XP_001926622.4 mitochondrial 10-formyltetrahydrofolate dehydrogenase in Sus scrofa

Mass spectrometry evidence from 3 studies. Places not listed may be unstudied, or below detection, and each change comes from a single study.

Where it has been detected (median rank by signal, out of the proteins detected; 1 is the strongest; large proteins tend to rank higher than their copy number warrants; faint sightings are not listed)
* maxillary alveolar bone [#230 of 430 (1 study)]
* muscle satellite cells [#580 of 2700 (1 study)]
* mandibular alveolar bone [#220 of 400 (1 study)]
* skeletal muscle [#1400 of 2100 (1 study)]

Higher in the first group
* differentiated vs proliferating, DMD, in satellite cells isolated from skeletal muscle of 3-day-old pigs and expanded in culture: 2.4-fold (n=4)